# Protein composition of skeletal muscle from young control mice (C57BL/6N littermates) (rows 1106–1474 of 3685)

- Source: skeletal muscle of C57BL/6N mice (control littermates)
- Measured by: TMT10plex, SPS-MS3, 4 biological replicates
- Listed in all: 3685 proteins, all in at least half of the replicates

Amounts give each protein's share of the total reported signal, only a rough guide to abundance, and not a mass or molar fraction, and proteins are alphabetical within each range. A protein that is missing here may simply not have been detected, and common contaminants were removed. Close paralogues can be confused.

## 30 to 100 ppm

| Gene name | Protein |
| --- | --- |
| Abce1 | ATP-binding cassette sub-family E member 1 |
| Abcf3 | ATP-binding cassette sub-family F member 3 |
| Abra | Actin-binding Rho-activating protein |
| Ace | Angiotensin-converting enzyme |
| Acp6 | Lysophosphatidic acid phosphatase type 6 |
| Adipoq | Adiponectin |
| Afdn | Afadin |
| Ahnak2 |  |
| Ak4 | Adenylate kinase 4, mitochondrial |
| Akr1b10 | aldose reductase |
| Aldh1l2 | Mitochondrial 10-formyltetrahydrofolate dehydrogenase |
| Alyref | THO complex subunit 4 |
| Ankrd17 | Ankyrin repeat domain-containing protein 17 |
| Anpep | Aminopeptidase N |
| Anxa3 | Annexin A3 |
| Anxa4 | Annexin A4 |
| Aoc3 | Amine oxidase [copper-containing] 3 |
| Ap2a1 | AP-2 complex subunit alpha-1 |
| Ap2m1 | AP-2 complex subunit mu |
| Apex1 | DNA repair nuclease/redox regulator APEX1 |
| Apoa2 | Apolipoprotein A-II |
| Apoc3 | Apolipoprotein C-III |
| Arfgap1 | ADP-ribosylation factor GTPase-activating protein 1 |
| Arhgdib | Rho GDP-dissociation inhibitor 2 |
| Arpc2 | Actin-related protein 2/3 complex subunit 2 |
| Arpc3 | Actin-related protein 2/3 complex subunit 3 |
| Arpc4 | Actin-related protein 2/3 complex subunit 4 |
| Arpp19 | cAMP-regulated phosphoprotein 19 |
| As3mt | Arsenite methyltransferase |
| Asph | Aspartyl/asparaginyl beta-hydroxylase |
| Ate1 | Arginyl-tRNA--protein transferase 1 |
| Atl2 | Atlastin-2 |
| Atp1b4 | Protein ATP1B4 |
| Atp5f1d | ATP synthase F(1) complex subunit delta, mitochondrial |
| Atp5mf | ATP synthase F(0) complex subunit f, mitochondrial |
| Atp6v1a | V-type proton ATPase catalytic subunit A |
| Atp6v1f | V-type proton ATPase subunit F |
| Bag6 | Large proline-rich protein BAG6 |
| Bclaf1 | Bcl-2-associated transcription factor 1 |
| Bles03 | UPF0696 protein C11orf68 homolog |
| Blmh | Bleomycin hydrolase |
| Bud31 | Protein BUD31 homolog |
| Bzw2 | eIF5-mimic protein 1 |
| Cacybp | Calcyclin-binding protein |
| Cc2d1b | Coiled-coil and C2 domain-containing protein 1B |
| Ccar1 | Cell division cycle and apoptosis regulator protein 1 |
| Ccar2 | Cell cycle and apoptosis regulator protein 2 |
| Ccdc6 | Coiled-coil domain-containing protein 6 |
| Ccdc91 | Coiled-coil domain-containing protein 91 |
| Cdc42 | Cell division control protein 42 homolog |
| Cdv3 | Protein CDV3 |
| CEFIP | Cardiac-enriched FHL2-interacting protein |
| Cfi | Complement factor I |
| Chchd2 | Coiled-coil-helix-coiled-coil-helix domain-containing protein 2 |
| Chmp2a | Charged multivesicular body protein 2a |
| Chmp4b | Charged multivesicular body protein 4b |
| Chordc1 | Cysteine and histidine-rich domain-containing protein 1 |
| Cisd3 | CDGSH iron-sulfur domain-containing protein 3, mitochondrial |
| Clasp2 | CLIP-associating protein 2 |
| Clec4f | C-type lectin domain family 4 member F |
| Cltb | Clathrin light chain B |
| Cmbl | Carboxymethylenebutenolidase homolog |
| Cnbp | CCHC-type zinc finger nucleic acid binding protein |
| Cnp | 2',3'-cyclic-nucleotide 3'-phosphodiesterase |
| Cnpy2 | Protein canopy homolog 2 |
| Cobl | Protein cordon-bleu |
| Col2a1 | Collagen alpha-1(II) chain |
| Colgalt1 | Procollagen galactosyltransferase 1 |
| Coq3 | Ubiquinone biosynthesis O-methyltransferase, mitochondrial |
| Coq5 | 2-methoxy-6-polyprenyl-1,4-benzoquinol methylase, mitochondrial |
| Coq6 | Ubiquinone biosynthesis monooxygenase COQ6, mitochondrial |
| Coro1a | Coronin-1A |
| Coro1b | Coronin-1B |
| Coro7 | Coronin-7 |
| Cox17 | Cytochrome c oxidase copper chaperone |
| Cpped1 | Serine/threonine-protein phosphatase CPPED1 |
| Crk | Adapter molecule crk |
| Crkl | Crk-like protein |
| Csnk2a1 | Casein kinase II subunit alpha |
| Csnk2b | Casein kinase II subunit beta |
| Ctbp1 | C-terminal-binding protein 1 |
| Ctcf | Transcriptional repressor CTCF |
| Ctsb | Cathepsin B |
| Cul2 | Cullin-2 |
| Cul4a | Cullin-4A |
| Dcaf6 | DDB1- and CUL4-associated factor 6 |
| Dcaf8 | DDB1- and CUL4-associated factor 8 |
| Dctn3 | Dynactin subunit 3 |
| Ddi2 | Protein DDI1 homolog 2 |
| Ddx19a | ATP-dependent RNA helicase DDX19A |
| Dek | Protein DEK |
| Dhx15 | ATP-dependent RNA helicase DHX15 |
| Dlg1 | Disks large homolog 1 |
| Dnajb5 | DnaJ homolog subfamily B member 5 |
| Dnajc11 | DnaJ homolog subfamily C member 11 |
| Dnajc8 | DnaJ homolog subfamily C member 8 |
| Dusp23 | Dual specificity protein phosphatase 23 |
| Dusp29 | Dual specificity phosphatase 29 |
| Eif2b3 | Translation initiation factor eIF2B subunit gamma |
| Eif2b4 | Translation initiation factor eIF2B subunit delta |
| Eif3d | Eukaryotic translation initiation factor 3 subunit D |
| Eif3e | Eukaryotic translation initiation factor 3 subunit E |
| Eif3f | Eukaryotic translation initiation factor 3 subunit F |
| Eif3h | Eukaryotic translation initiation factor 3 subunit H |
| Eif3k | Eukaryotic translation initiation factor 3 subunit K |
| Eif3l | Eukaryotic translation initiation factor 3 subunit L |
| Eif4h | Eukaryotic translation initiation factor 4H |
| Eloc | Elongin-C |
| Emc1 | ER membrane protein complex subunit 1 |
| Emc2 | ER membrane protein complex subunit 2 |
| Emilin1 | EMILIN-1 |
| Eps15 | Epidermal growth factor receptor substrate 15 |
| Erh | Enhancer of rudimentary homolog |
| Fahd1 | Oxaloacetate tautomerase FAHD1, mitochondrial |
| Fam114a1 | Protein Noxp20 |
| Farsa | Phenylalanine--tRNA ligase alpha subunit |
| Fbl | rRNA 2'-O-methyltransferase fibrillarin |
| Fbn2 | Fibrillin-2 |
| Fdps | Farnesyl pyrophosphate synthase |
| Fkbp10 | Peptidyl-prolyl cis-trans isomerase FKBP10 |
| Fkbp8 | Peptidyl-prolyl cis-trans isomerase FKBP8 |
| Flii | Protein flightless-1 homolog |
| Flot2 | Flotillin-2 |
| Fundc2 | FUN14 domain-containing protein 2 |
| Fxr2 | RNA-binding protein FXR2 |
| G6pdx | Glucose-6-phosphate 1-dehydrogenase X |
| Gcsh | Glycine cleavage system H protein, mitochondrial |
| Git2 | GIT ArfGAP 2 |
| Glg1 | Golgi apparatus protein 1 |
| Gmfb | Glia maturation factor beta |
| Gng5 | Guanine nucleotide-binding protein G(I)/G(S)/G(O) subunit gamma-5 |
| Gorasp2 | Golgi reassembly-stacking protein 2 |
| Gps1 | COP9 signalosome complex subunit 1 |
| Gpx1 | Glutathione peroxidase 1 |
| Gpx4 | Phospholipid hydroperoxide glutathione peroxidase GPX4 |
| Gsk3b | Glycogen synthase kinase-3 beta |
| Gsta4 | Glutathione S-transferase A4 |
| Gstm5 | Glutathione S-transferase Mu 5 |
| Hcfc1 | Host cell factor 1 |
| Hdgf | Hepatoma-derived growth factor |
| Hmcn2 | Hemicentin-2 |
| Hmga2 | High mobility group protein HMGI-C |
| Hnrnpdl | Heterogeneous nuclear ribonucleoprotein D-like |
| Hnrnph1 | Heterogeneous nuclear ribonucleoprotein H |
| Hrc | Histidine rich calcium binding protein |
| Hspa12a | Heat shock 70 kDa protein 12A |
| Hspa2 | Heat shock-related 70 kDa protein 2 |
| Igf2r | Cation-independent mannose-6-phosphate receptor |
| Igfbp7 | Insulin-like growth factor-binding protein 7 |
| Ikbip | Inhibitor of nuclear factor kappa-B kinase-interacting protein |
| Inhca | Inhibitor of carbonic anhydrase |
| Inppl1 | Phosphatidylinositol 3,4,5-trisphosphate 5-phosphatase 2 |
| Ipo7 | Importin-7 |
| Itga6 | Integrin alpha-6 |
| Itga7 | Integrin alpha-7 |
| Itih1 | Inter-alpha-trypsin inhibitor heavy chain H1 |
| Jsrp1 | Junctional sarcoplasmic reticulum protein 1 |
| Khdrbs1 | KH domain-containing, RNA-binding, signal transduction-associated protein 1 |
| Klc2 | Kinesin light chain |
| Klc4 | Kinesin light chain 4 |
| Lama5 | Laminin subunit alpha-5 |
| Lamtor1 | Ragulator complex protein LAMTOR1 |
| Lims1 | LIM and senescent cell antigen-like-containing domain protein 1 |
| Lsm4 | U6 snRNA-associated Sm-like protein LSm4 |
| Luc7l2 | Putative RNA-binding protein Luc7-like 2 |
| Map2k2 | Dual specificity mitogen-activated protein kinase kinase 2 |
| Marcks | Myristoylated alanine-rich C-kinase substrate |
| Mat2b | Methionine adenosyltransferase 2 subunit beta |
| Mcpt4 | Mast cell protease 4 |
| Mecr | Enoyl-[acyl-carrier-protein] reductase, mitochondrial |
| Metap1 | Methionine aminopeptidase 1 |
| Mif | Macrophage migration inhibitory factor |
| Mpo | Myeloperoxidase |
| Mpp1 | 55 kDa erythrocyte membrane protein |
| Mpst | 3-mercaptopyruvate sulfurtransferase |
| Mrpl13 | Large ribosomal subunit protein uL13m |
| Mrpl27 | Large ribosomal subunit protein bL27m |
| Mrpl3 | Large ribosomal subunit protein uL3m |
| Mrpl30 | Large ribosomal subunit protein uL30m |
| Mrpl44 | Large ribosomal subunit protein mL44 |
| Mrpl51 | Large ribosomal subunit protein mL51 |
| Mrpl54 | Large ribosomal subunit protein mL54 |
| Mrps28 | Small ribosomal subunit protein bS1m |
| Mrps31 | Small ribosomal subunit protein mS31 |
| Mrps34 | Small ribosomal subunit protein mS34 |
| Msrb3 | Methionine-R-sulfoxide reductase B3, mitochondrial |
| Mta2 | Metastasis-associated protein MTA2 |
| Mtdh | Protein LYRIC |
| Mtres1 | Mitochondrial transcription rescue factor 1 |
| Mustn1 | Musculoskeletal embryonic nuclear protein 1 |
| Mycbp | c-Myc-binding protein |
| Myh13 | Myosin, heavy polypeptide 13, skeletal muscle |
| Myo1b | Unconventional myosin-Ib |
| Nans | N-acetylneuraminate-9-phosphate synthase |
| Nap1l1 | Nucleosome assembly protein 1-like 1 |
| Nck1 | SH2/SH3 adapter protein Nck1 |
| Ndufa11 | NADH dehydrogenase [ubiquinone] 1 alpha subcomplex subunit 11 |
| Ndufaf1 | Complex I intermediate-associated protein 30, mitochondrial |
| Ndufaf4 | NADH dehydrogenase [ubiquinone] 1 alpha subcomplex assembly factor 4 |
| Ndufb6 | NADH dehydrogenase [ubiquinone] 1 beta subcomplex subunit 6 |
| Ndufb7 | NADH dehydrogenase [ubiquinone] 1 beta subcomplex subunit 7 |
| Ndufb8 | NADH dehydrogenase [ubiquinone] 1 beta subcomplex subunit 8, mitochondrial |
| Ndufv3 | NADH:ubiquinone oxidoreductase core subunit V3 |
| Nedd8 | Ubiquitin-like protein NEDD8 |
| Nek9 | Serine/threonine-protein kinase Nek9 |
| Nfs1 | Cysteine desulfurase |
| Ngp | Neutrophilic granule protein |
| Nop56 | Nucleolar protein 56 |
| Nop58 | Nucleolar protein 58 |
| Nploc4 | Nuclear protein localization protein 4 homolog |
| Nrdc | Nardilysin |
| Nucb2 | Nucleobindin-2 |
| Nudt16 | U8 snoRNA-decapping enzyme |
| Nudt21 | Cleavage and polyadenylation specificity factor subunit 5 |
| Nup93 | Nuclear pore complex protein Nup93 |
| Nup98 | Nuclear pore complex protein Nup98-Nup96 |
| Ogn | Mimecan |
| Oplah | 5-oxoprolinase |
| Optn | Optineurin |
| Otub1 | Ubiquitin thioesterase OTUB1 |
| Otud4 | OTU domain-containing protein 4 |
| Oxsr1 | Serine/threonine-protein kinase OSR1 |
| Pals2 | Protein PALS2 |
| Pank4 | 4'-phosphopantetheine phosphatase |
| Parva | Alpha-parvin |
| Pcbp1 | Poly(rC)-binding protein 1 |
| Pck2 | Phosphoenolpyruvate carboxykinase [GTP], mitochondrial |
| Pcm1 | Pericentriolar material 1 protein |
| Pcna | Proliferating cell nuclear antigen |
| Pcnp | PEST proteolytic signal-containing nuclear protein |
| Pdcd5 | Programmed cell death protein 5 |
| Pdlim4 | PDZ and LIM domain protein 4 |
| Pdp1 | [Pyruvate dehydrogenase [acetyl-transferring]]-phosphatase 1, mitochondrial |
| Pdpr | Pyruvate dehydrogenase phosphatase regulatory subunit, mitochondrial |
| Pfdn4 | Prefoldin subunit 4 |
| Phospho1 | Phosphoethanolamine/phosphocholine phosphatase |
| Picalm | Phosphatidylinositol-binding clathrin assembly protein |
| Plcd4 | 1-phosphatidylinositol 4,5-bisphosphate phosphodiesterase delta-4 |
| Plod1 | Procollagen-lysine,2-oxoglutarate 5-dioxygenase 1 |
| Pmpca | Mitochondrial-processing peptidase subunit alpha |
| Pmpcb | Mitochondrial-processing peptidase subunit beta |
| Pnkp | Bifunctional polynucleotide phosphatase/kinase |
| Pnn | Pinin |
| Pnpt1 | Polyribonucleotide nucleotidyltransferase 1, mitochondrial |
| Pon2 | Serum paraoxonase/arylesterase 2 |
| Ppa2 | Inorganic pyrophosphatase 2, mitochondrial |
| Ppat | Amidophosphoribosyltransferase |
| Ppm1g | Protein phosphatase 1G |
| Ppme1 | Protein phosphatase methylesterase 1 |
| Ppp1ca | Serine/threonine-protein phosphatase PP1-alpha catalytic subunit |
| Ppp2ca | Serine/threonine-protein phosphatase 2A catalytic subunit alpha isoform |
| Ppp2r5a | Serine/threonine-protein phosphatase 2A 56 kDa regulatory subunit alpha isoform |
| Ppp5c | Serine/threonine-protein phosphatase 5 |
| Preb | Guanine nucleotide-exchange factor SEC12 |
| Prkaa2 | 5'-AMP-activated protein kinase catalytic subunit alpha-2 |
| Prkca | Protein kinase C alpha type |
| Prkcd | Protein kinase C delta type |
| Prpf19 | Pre-mRNA-processing factor 19 |
| Prpf8 | Pre-mRNA-processing-splicing factor 8 |
| Prps1 | Ribose-phosphate pyrophosphokinase 1 |
| Prr33 | Proline-rich protein 33 |
| Prrc1 | Protein PRRC1 |
| Psip1 | PC4 and SFRS1-interacting protein |
| Psma3 | Proteasome subunit alpha type-3 |
| Psmb2 | Proteasome subunit beta type-2 |
| Psmb5 | Proteasome subunit beta type-5 |
| Psmd14 | 26S proteasome non-ATPase regulatory subunit 14 |
| Psmd4 | 26S proteasome non-ATPase regulatory subunit 4 |
| Psmd7 | 26S proteasome non-ATPase regulatory subunit 7 |
| Psme2 | Proteasome activator complex subunit 2 |
| Psme3 | Proteasome activator complex subunit 3 |
| Ptgr2 | Prostaglandin reductase 2 |
| Pura | Transcriptional activator protein Pur-alpha |
| Pycr2 | Pyrroline-5-carboxylate reductase 2 |
| Qki | KH domain-containing RNA-binding protein QKI |
| Rab11a/Rab11b | Ras-related protein Rab-11A |
| Rab14 | Ras-related protein Rab-14 |
| Rab18 | Ras-related protein Rab-18 |
| Rab2a/Rab2b | Ras-related protein Rab-2A |
| Rab6a | Ras-related protein Rab-6A |
| Rad21 | Double-strand-break repair protein rad21 homolog |
| Rangap1 | Ran GTPase-activating protein 1 |
| Rap1b | Ras-related protein Rap-1b |
| Rbm24 | RNA-binding protein 24 |
| Rbm25 | RNA-binding protein 25 |
| Rcn2 | Reticulocalbin-2 |
| Rcsd1 | CapZ-interacting protein |
| Reep5 | Receptor expression-enhancing protein 5 |
| Rpl22l1 | Ribosomal protein eL22-like 1 |
| Rpl29 | Large ribosomal subunit protein eL29 |
| Rpl36 | Large ribosomal subunit protein eL36 |
| Rpl36a | Large ribosomal subunit protein eL42 |
| Rpl37a | Large ribosomal subunit protein eL43 |
| Rps27 | Small ribosomal subunit protein eS27 |
| Rps29 | Small ribosomal subunit protein uS14 |
| Rtn4ip1 | NAD(P)H oxidoreductase RTN4IP1, mitochondrial |
| Ruvbl1 | RuvB-like 1 |
| Ruvbl2 | RuvB-like 2 |
| S100a6 | Protein S100-A6 |
| S100a8 | Protein S100-A8 |
| Sae1 | SUMO-activating enzyme subunit 1 |
| Safb | Scaffold attachment factor B1 |
| Sart1 | U4/U6.U5 tri-snRNP-associated protein 1 |
| Sccpdh | Saccharopine dehydrogenase-like oxidoreductase |
| Septin8 | Septin-8 |
| Serpina3n | Serine protease inhibitor A3N |
| Serpinf2 | Alpha-2-antiplasmin |
| Set | Protein SET |
| Sfxn3 | Sideroflexin-3 |
| Sh3glb2 | Endophilin-B2 |
| Slc16a3 | Monocarboxylate transporter 4 |
| Slirp | SRA stem-loop-interacting RNA-binding protein, mitochondrial |
| Sltm | SAFB-like transcription modulator |
| Smarca5 | SWI/SNF-related matrix-associated actin-dependent regulator of chromatin subfamily A member 5 |
| Smpx | Small muscular protein |
| Sms | Spermine synthase |
| Smtn | Smoothelin |
| Smyd2 | N-lysine methyltransferase SMYD2 |
| Snap29 | Synaptosomal-associated protein 29 |
| Sncg | Gamma-synuclein |
| Snrnp70 | U1 small nuclear ribonucleoprotein 70 kDa |
| Snrpd2 | Small nuclear ribonucleoprotein Sm D2 |
| Snrpn/Snrpb | Small nuclear ribonucleoprotein-associated protein N |
| Snu13 | NHP2-like protein 1 |
| Snw1 | SNW domain-containing protein 1 |
| Snx12 | Sorting nexin-12 |
| Snx3 | Sorting nexin-3 |
| Sparc | SPARC |
| Spryd4 | SPRY domain-containing protein 4 |
| Srp68 | Signal recognition particle subunit SRP68 |
| Srrt | Serrate RNA effector molecule homolog |
| Srsf4 | Serine/arginine-rich splicing factor 4 |
| Ssbp1 | Single-stranded DNA-binding protein, mitochondrial |
| Stk24 | Serine/threonine-protein kinase 24 |
| Swap70 | Switch-associated protein 70 |
| Sync | Syncoilin |
| Tbcb | Tubulin-folding cofactor B |
| Thbs1 | Thrombospondin-1 |
| Thumpd1 | THUMP domain-containing protein 1 |
| Tial1 | Nucleolysin TIAR |
| Timm10 | Mitochondrial import inner membrane translocase subunit Tim10 |
| Tmod3 | Tropomodulin-3 |
| Tmpo | Lamina-associated polypeptide 2, isoforms alpha/zeta |
| Tnks1bp1 | 182 kDa tankyrase-1-binding protein |
| Tnrc18 | Trinucleotide repeat-containing gene 18 protein |
| Tomm34 | Mitochondrial import receptor subunit TOM34 |
| Tpd52 | Tumor protein D52 |
| Triobp | TRIO and F-actin-binding protein |
| Trnt1 | CCA tRNA nucleotidyltransferase 1, mitochondrial |
| Txnrd1 | Thioredoxin reductase 1, cytoplasmic |
| U2af2 | Splicing factor U2AF 65 kDa subunit |
| Uba2 | SUMO-activating enzyme subunit 2 |
| Ubl4a | Ubiquitin-like protein 4A |
| Ubr4 | E3 ubiquitin-protein ligase UBR4 |
| Ubtf | Nucleolar transcription factor 1 |
| Ugdh | UDP-glucose 6-dehydrogenase |
| Urod | Uroporphyrinogen decarboxylase |
| Usp13 | Ubiquitin carboxyl-terminal hydrolase 13 |
| Usp14 | Ubiquitin carboxyl-terminal hydrolase 14 |
| Usp4 | Ubiquitin carboxyl-terminal hydrolase 4 |
| Usp7 | Ubiquitin carboxyl-terminal hydrolase 7 |
| Usp9x | Ubiquitin carboxyl-terminal hydrolase 9X |
| Vps37c | Vacuolar protein sorting-associated protein 37C |
| Vps4a | Vacuolar protein sorting-associated protein 4A |
| Vtn | Vitronectin |
| Wars1 | Tryptophan--tRNA ligase, cytoplasmic |
| Wbp11 | WW domain-binding protein 11 |
| Wfs1 | Wolframin |
| Wnk1 | Serine/threonine-protein kinase WNK1 |